**DAD1 – Dolichyl-diphosphooligosaccharide--protein glycosyltransferase subunit DAD1 in Canis lupus [E2R4X3]**

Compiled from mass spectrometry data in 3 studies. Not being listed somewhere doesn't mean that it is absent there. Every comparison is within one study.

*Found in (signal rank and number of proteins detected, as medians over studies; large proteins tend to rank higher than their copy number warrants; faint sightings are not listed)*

- endothelial colony-forming cells  no. 700 of 7200 (1 study)
- mammary tumor  no. 520 of 2000 (1 study)

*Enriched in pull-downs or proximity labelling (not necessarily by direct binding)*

- claudin 11 pull-down vs GFP alone, in anti-GFP pull-downs from MDCK-C7 cells expressing tagged human claudins or GFP: 5-fold (n=4)
- claudin 12 pull-down vs GFP alone, in anti-GFP pull-downs from MDCK-C7 cells expressing tagged human claudins or GFP: 3.9-fold (n=4)
- claudin 15 pull-down vs GFP alone, in anti-GFP pull-downs from MDCK-C7 cells expressing tagged human claudins or GFP: 4.9-fold (n=4)
- claudin 5 pull-down vs GFP alone, in anti-GFP pull-downs from MDCK-C7 cells expressing tagged human claudins or GFP: 2.7-fold (n=4)